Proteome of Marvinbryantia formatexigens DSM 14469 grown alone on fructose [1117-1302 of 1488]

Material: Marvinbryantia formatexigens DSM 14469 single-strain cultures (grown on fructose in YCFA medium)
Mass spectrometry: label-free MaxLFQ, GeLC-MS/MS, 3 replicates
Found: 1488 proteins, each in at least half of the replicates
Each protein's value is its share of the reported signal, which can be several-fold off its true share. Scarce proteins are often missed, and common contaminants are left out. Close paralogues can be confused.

| rank | id | description | share (ppm) | seen in |
| --- | --- | --- | --- | --- |
| 1117 | EET59147.1 | glycosyl hydrolase family 3 N-terminal domain protein | 41 | 3/3 |
| 1118 | EET61626.1 | Respiratory-chain NADH dehydrogenase 24 Kd subunit | 41 | 3/3 |
| 1119 | EET59353.1 | hypothetical protein BRYFOR_08667 | 41 | 3/3 |
| 1120 | EET59851.1 | NlpC/P60 family protein | 41 | 3/3 |
| 1121 | EET60225.1 | hypothetical protein BRYFOR_07785 | 41 | 3/3 |
| 1122 | EET62262.1 | hypothetical protein BRYFOR_05926 | 41 | 3/3 |
| 1123 | EET62328.1 | hypothetical protein BRYFOR_05361 | 41 | 3/3 |
| 1124 | EET58560.1 | Ppx/GppA phosphatase family protein | 41 | 3/3 |
| 1125 | EET62377.1 | hypothetical protein BRYFOR_05412 | 41 | 3/3 |
| 1126 | EET61775.1 | hypothetical protein BRYFOR_06459 | 41 | 3/3 |
| 1127 | EET60931.1 | hypothetical protein BRYFOR_06997 | 40 | 3/3 |
| 1128 | EET59954.1 | methyltransferase domain protein | 40 | 3/3 |
| 1129 | EET61227.1 | ABC transporter, ATP-binding protein | 40 | 2/3 |
| 1130 | EET60223.1 | putative dGTPase | 40 | 3/3 |
| 1131 | EET61205.1 | acetyltransferase, GNAT family | 40 | 3/3 |
| 1132 | EET61253.1 | fibronectin type III domain protein | 40 | 2/3 |
| 1133 | EET62171.1 | HD domain protein | 40 | 3/3 |
| 1134 | EET62961.1 | hypothetical protein BRYFOR_05312 | 39 | 3/3 |
| 1135 | EET60062.1 | penicillin-binding protein, transpeptidase domain protein | 39 | 2/3 |
| 1136 | EET59265.1 | histidinol phosphate phosphatase HisJ family | 39 | 3/3 |
| 1137 | EET59958.1 | ABC transporter, ATP-binding protein | 39 | 2/3 |
| 1138 | EET62884.1 | hypothetical protein BRYFOR_05235 | 39 | 2/3 |
| 1139 | EET58764.1 | ATPase family associated with various cellular activities (AAA) | 39 | 3/3 |
| 1140 | EET59312.1 | hypothetical protein BRYFOR_08626 | 39 | 3/3 |
| 1141 | EET58308.1 | hypothetical protein BRYFOR_09749 | 38 | 3/3 |
| 1142 | EET58928.1 | hypothetical protein BRYFOR_09034 | 38 | 3/3 |
| 1143 | EET60479.1 | DegT/DnrJ/EryC1/StrS aminotransferase family protein | 38 | 3/3 |
| 1144 | EET61722.1 | ATP-grasp domain protein | 38 | 2/3 |
| 1145 | EET59790.1 | putative L-ribulose-5-phosphate 4-epimerase | 38 | 2/3 |
| 1146 | EET60169.1 | hypothetical protein BRYFOR_07729 | 37 | 3/3 |
| 1147 | EET62495.1 | A/G-specific adenine glycosylase | 37 | 3/3 |
| 1148 | EET62514.1 | single-stranded-DNA-specific exonuclease RecJ | 37 | 3/3 |
| 1149 | EET60763.1 | bacterial group 2 Ig-like protein | 37 | 3/3 |
| 1150 | EET58602.1 | glycosyl hydrolase family 2, sugar binding domain protein | 37 | 3/3 |
| 1151 | EET62205.1 | ABC transporter, permease protein | 37 | 3/3 |
| 1152 | EET59549.1 | response regulator receiver domain protein | 37 | 3/3 |
| 1153 | EET58312.1 | hypothetical protein BRYFOR_09753 | 37 | 2/3 |
| 1154 | EET61027.1 | magnesium transporter | 36 | 3/3 |
| 1155 | EET58663.1 | cobalt transport protein | 36 | 3/3 |
| 1156 | EET60426.1 | phage XkdN-like protein | 36 | 2/3 |
| 1157 | EET58435.1 | S1 RNA binding domain protein | 36 | 3/3 |
| 1158 | EET62064.1 | hypothetical protein BRYFOR_05727 | 36 | 3/3 |
| 1159 | EET59000.1 | hypothetical protein BRYFOR_09106 | 36 | 3/3 |
| 1160 | EET61690.1 | conserved hypothetical protein, YfiH family | 36 | 3/3 |
| 1161 | EET60727.1 | methyltransferase domain protein | 36 | 2/3 |
| 1162 | EET60059.1 | protein MraZ | 36 | 3/3 |
| 1163 | EET58192.1 | Ser/Thr phosphatase family protein | 35 | 3/3 |
| 1164 | EET62955.1 | glycosyl hydrolase family 20, catalytic domain protein | 35 | 3/3 |
| 1165 | EET59590.1 | citrate transporter | 35 | 3/3 |
| 1166 | EET61545.1 | transcriptional regulator, Rrf2 family | 35 | 2/3 |
| 1167 | EET60181.1 | hypothetical protein BRYFOR_07741 | 35 | 3/3 |
| 1168 | EET58504.1 | 1-deoxy-D-xylulose-5-phosphate synthase | 35 | 3/3 |
| 1169 | EET59670.1 | hypothetical protein BRYFOR_08286 | 35 | 3/3 |
| 1170 | EET59786.1 | ABC transporter, ATP-binding protein | 35 | 2/3 |
| 1171 | EET60450.1 | N-acetylmuramoyl-L-alanine amidase | 35 | 2/3 |
| 1172 | EET58512.1 | death-on-curing family protein | 35 | 3/3 |
| 1173 | EET59375.1 | phosphoglycerate mutase family protein | 34 | 3/3 |
| 1174 | EET60076.1 | transglycosylase | 34 | 3/3 |
| 1175 | EET58760.1 | EDD domain protein, DegV family | 34 | 2/3 |
| 1176 | EET61212.1 | pyridine nucleotide-disulfide oxidoreductase | 34 | 2/3 |
| 1177 | EET58790.1 | transcriptional regulator, GntR family | 34 | 3/3 |
| 1178 | EET62527.1 | hypothetical protein BRYFOR_05562 | 33 | 3/3 |
| 1179 | EET60287.1 | HEPN domain protein | 33 | 3/3 |
| 1180 | EET60596.1 | hypothetical protein BRYFOR_07414 | 33 | 3/3 |
| 1181 | EET61217.1 | glycosyltransferase 36 associated family protein | 33 | 3/3 |
| 1182 | EET61149.1 | CoA-substrate-specific enzyme activase domain protein | 33 | 3/3 |
| 1183 | EET58475.1 | serine-type D-Ala-D-Ala carboxypeptidase | 33 | 3/3 |
| 1184 | EET62005.1 | hypothetical protein BRYFOR_06199 | 33 | 3/3 |
| 1185 | EET59540.1 | 2Fe-2S iron-sulfur cluster binding domain protein | 33 | 3/3 |
| 1186 | EET58388.1 | ABC transporter, permease protein | 33 | 3/3 |
| 1187 | EET60628.1 | formate/nitrite transporter | 32 | 3/3 |
| 1188 | EET61604.1 | acetyltransferase, GNAT family | 32 | 3/3 |
| 1189 | EET58595.1 | hypothetical protein BRYFOR_09431 | 32 | 3/3 |
| 1190 | EET60706.1 | ethanolamine utilization protein EutJ family protein | 32 | 3/3 |
| 1191 | EET60487.1 | glycosyltransferase, group 1 family protein | 32 | 3/3 |
| 1192 | EET58821.1 | chain length determinant protein | 32 | 3/3 |
| 1193 | EET58962.1 | DNA (cytosine-5-)-methyltransferase | 32 | 3/3 |
| 1194 | EET60155.1 | RecF/RecN/SMC N-terminal domain protein | 32 | 3/3 |
| 1195 | EET58214.1 | hypothetical protein BRYFOR_09812, partial | 32 | 3/3 |
| 1196 | EET60574.1 | hypothetical protein BRYFOR_07392 | 32 | 3/3 |
| 1197 | EET58857.1 | hypothetical protein BRYFOR_09145 | 32 | 2/3 |
| 1198 | EET61032.1 | nicotinate-nucleotide--dimethylbenzimidazole phosphoribosyltransferase | 32 | 2/3 |
| 1199 | EET58553.1 | bifunctional protein FolC | 31 | 3/3 |
| 1200 | EET61588.1 | DNA mismatch repair domain protein | 31 | 3/3 |
| 1201 | EET62180.1 | glycosyltransferase, group 2 family protein | 31 | 3/3 |
| 1202 | EET58505.1 | ribosomal RNA large subunit methyltransferase J | 31 | 2/3 |
| 1203 | EET58397.1 | sortase, SrtB family | 31 | 3/3 |
| 1204 | EET59179.1 | recombination factor protein RarA | 31 | 2/3 |
| 1205 | EET59406.1 | ABC transporter, solute-binding protein | 31 | 3/3 |
| 1206 | EET58893.1 | tRNA uridine 5-carboxymethylaminomethyl modification enzyme GidA | 30 | 3/3 |
| 1207 | EET62913.1 | large conductance mechanosensitive channel protein | 30 | 2/3 |
| 1208 | EET62267.1 | ATP-dependent metallopeptidase HflB | 30 | 3/3 |
| 1209 | EET60555.1 | hypothetical protein BRYFOR_07373 | 30 | 3/3 |
| 1210 | EET62250.1 | carboxymuconolactone decarboxylase family protein | 30 | 3/3 |
| 1211 | EET61108.1 | hypothetical protein BRYFOR_06752 | 30 | 3/3 |
| 1212 | EET58424.1 | hypothetical protein BRYFOR_09654 | 30 | 3/3 |
| 1213 | EET62384.1 | addiction module toxin, Txe/YoeB family | 30 | 3/3 |
| 1214 | EET58369.1 | hypothetical protein BRYFOR_09658 | 30 | 2/3 |
| 1215 | EET60073.1 | excinuclease ABC, C subunit | 30 | 3/3 |
| 1216 | EET60977.1 | hypothetical protein BRYFOR_07044 | 29 | 2/3 |
| 1217 | EET58423.1 | hypothetical protein BRYFOR_09653 | 29 | 3/3 |
| 1218 | EET60570.1 | hypothetical protein BRYFOR_07388 | 28 | 3/3 |
| 1219 | EET58689.1 | oxidoreductase, short chain dehydrogenase/reductase family protein | 28 | 2/3 |
| 1220 | EET58625.1 | hypothetical protein BRYFOR_09461 | 28 | 2/3 |
| 1221 | EET58282.1 | transcriptional regulator, MerR family | 28 | 3/3 |
| 1222 | EET62016.1 | putative dihydroxy-acid dehydratase | 28 | 3/3 |
| 1223 | EET60252.1 | transcriptional regulator, LuxR family | 28 | 3/3 |
| 1224 | EET60972.1 | hypothetical protein BRYFOR_07039 | 28 | 2/3 |
| 1225 | EET60592.1 | hypothetical protein BRYFOR_07410 | 28 | 3/3 |
| 1226 | EET62803.1 | putative glycogen debranching enzyme GlgX | 28 | 3/3 |
| 1227 | EET61487.1 | L-serine dehydratase, iron-sulfur-dependent, alpha subunit | 28 | 3/3 |
| 1228 | EET62757.1 | periplasmic binding protein | 27 | 2/3 |
| 1229 | EET58429.1 | hypothetical protein BRYFOR_09586 | 27 | 3/3 |
| 1230 | EET61589.1 | DNA mismatch repair protein MutS | 27 | 3/3 |
| 1231 | EET61711.1 | putative ACR, COG1399 | 27 | 2/3 |
| 1232 | EET59139.1 | hydrolase, TatD family | 27 | 3/3 |
| 1233 | EET58934.1 | hypothetical protein BRYFOR_09040 | 27 | 3/3 |
| 1234 | EET59778.1 | acetyltransferase, GNAT family | 27 | 3/3 |
| 1235 | EET58329.1 | DNA-binding helix-turn-helix protein | 27 | 2/3 |
| 1236 | EET61685.1 | acyl-phosphate glycerol 3-phosphate acyltransferase | 27 | 3/3 |
| 1237 | EET61564.1 | pseudouridine synthase, RluA family | 27 | 3/3 |
| 1238 | EET60857.1 | DNA-binding helix-turn-helix protein | 27 | 3/3 |
| 1239 | EET58766.1 | Cof-like hydrolase | 27 | 3/3 |
| 1240 | EET62665.1 | transcriptional regulator, LacI family | 27 | 3/3 |
| 1241 | EET59401.1 | hypothetical protein BRYFOR_08716 | 27 | 2/3 |
| 1242 | EET61190.1 | hypothetical protein BRYFOR_06835 | 26 | 2/3 |
| 1243 | EET58262.1 | NAD+ synthase | 26 | 3/3 |
| 1244 | EET61533.1 | hypothetical protein BRYFOR_06708 | 26 | 2/3 |
| 1245 | EET58241.1 | 4Fe-4S binding domain protein | 26 | 3/3 |
| 1246 | EET61611.1 | FtsK/SpoIIIE family protein | 26 | 3/3 |
| 1247 | EET61399.1 | phosphorylase, glycogen/starch/alpha-glucan family | 26 | 2/3 |
| 1248 | EET61819.1 | hypothetical protein BRYFOR_06011 | 26 | 3/3 |
| 1249 | EET60038.1 | hypothetical protein BRYFOR_07889 | 26 | 3/3 |
| 1250 | EET61541.1 | cadmium-exporting ATPase | 26 | 3/3 |
| 1251 | EET61948.1 | efflux ABC transporter, permease protein | 26 | 3/3 |
| 1252 | EET59096.1 | hypothetical protein BRYFOR_09005 | 25 | 2/3 |
| 1253 | EET59617.1 | DNA-binding helix-turn-helix protein | 25 | 3/3 |
| 1254 | EET59900.1 | DNA repair protein RadA | 25 | 3/3 |
| 1255 | EET59013.1 | response regulator receiver domain protein | 25 | 2/3 |
| 1256 | EET59822.1 | chorismate binding enzyme | 25 | 3/3 |
| 1257 | EET61717.1 | hypothetical protein BRYFOR_06400 | 25 | 3/3 |
| 1258 | EET60452.1 | hypothetical protein BRYFOR_07648 | 25 | 3/3 |
| 1259 | EET61198.1 | branched-chain amino acid ABC transporter, permease protein | 25 | 3/3 |
| 1260 | EET59316.1 | hypothetical protein BRYFOR_08630 | 24 | 3/3 |
| 1261 | EET58185.1 | hypothetical protein BRYFOR_09859 | 24 | 2/3 |
| 1262 | EET60482.1 | putative glycerol-3-phosphate cytidylyltransferase | 24 | 2/3 |
| 1263 | EET61506.1 | nucleotidyltransferase substrate-binding family protein | 24 | 2/3 |
| 1264 | EET58910.1 | Acyltransferase | 24 | 2/3 |
| 1265 | EET59502.1 | hypothetical protein BRYFOR_08594 | 24 | 3/3 |
| 1266 | EET60483.1 | hypothetical protein BRYFOR_07679 | 24 | 2/3 |
| 1267 | EET62355.1 | hypothetical protein BRYFOR_05388 | 23 | 3/3 |
| 1268 | EET61706.1 | RecF/RecN/SMC N-terminal domain protein | 23 | 3/3 |
| 1269 | EET62706.1 | hypothetical protein BRYFOR_05056 | 23 | 3/3 |
| 1270 | EET60224.1 | DNA primase | 23 | 3/3 |
| 1271 | EET58807.1 | RIP metalloprotease RseP | 23 | 3/3 |
| 1272 | EET61272.1 | glycosyl hydrolase family 3 N-terminal domain protein | 23 | 3/3 |
| 1273 | EET61705.1 | RecF/RecN/SMC N-terminal domain protein | 23 | 3/3 |
| 1274 | EET62830.1 | transcriptional regulator, MarR family | 23 | 3/3 |
| 1275 | EET59307.1 | SsrA-binding protein | 23 | 3/3 |
| 1276 | EET61548.1 | HAD hydrolase, TIGR02254 family | 23 | 3/3 |
| 1277 | EET58418.1 | recombination protein RecR | 23 | 2/3 |
| 1278 | EET62451.1 | hypothetical protein BRYFOR_05486 | 23 | 3/3 |
| 1279 | EET62549.1 | HEPN domain protein | 23 | 3/3 |
| 1280 | EET62742.1 | thermophilic metalloprotease (M29) | 23 | 2/3 |
| 1281 | EET60207.1 | methyltransferase domain protein | 23 | 2/3 |
| 1282 | EET59521.1 | hypothetical protein BRYFOR_08613 | 23 | 2/3 |
| 1283 | EET58947.1 | hypothetical protein BRYFOR_09053 | 23 | 3/3 |
| 1284 | EET58449.1 | hypothetical protein BRYFOR_09606 | 23 | 2/3 |
| 1285 | EET62652.1 | putative N-acetylneuraminate lyase | 22 | 2/3 |
| 1286 | EET59240.1 | hypothetical protein BRYFOR_08762 | 22 | 2/3 |
| 1287 | EET62204.1 | ABC transporter, permease protein | 22 | 2/3 |
| 1288 | EET58416.1 | DNA polymerase III, subunit gamma and tau | 22 | 3/3 |
| 1289 | EET61058.1 | RNA methyltransferase, RsmD family | 22 | 3/3 |
| 1290 | EET58370.1 | transcriptional regulator, TetR family | 22 | 2/3 |
| 1291 | EET61462.1 | hypothetical protein BRYFOR_06637 | 22 | 3/3 |
| 1292 | EET59991.1 | putative acyl carrier protein | 22 | 3/3 |
| 1293 | EET62087.1 | radical SAM protein, TatD family-associated | 22 | 2/3 |
| 1294 | EET61839.1 | hypothetical protein BRYFOR_06031 | 22 | 3/3 |
| 1295 | EET62878.1 | lectin C-type domain protein | 22 | 3/3 |
| 1296 | EET58098.1 | transcriptional regulator, MarR family | 22 | 3/3 |
| 1297 | EET60557.1 | hypothetical protein BRYFOR_07375 | 22 | 2/3 |
| 1298 | EET62904.1 | response regulator receiver domain protein | 22 | 2/3 |
| 1299 | EET58647.1 | hypothetical protein BRYFOR_09375 | 21 | 3/3 |
| 1300 | EET61118.1 | DNA polymerase III, alpha subunit | 21 | 3/3 |
| 1301 | EET59897.1 | transcriptional regulator, GntR family | 21 | 3/3 |
| 1302 | EET62253.1 | hypothetical protein BRYFOR_05917 | 21 | 3/3 |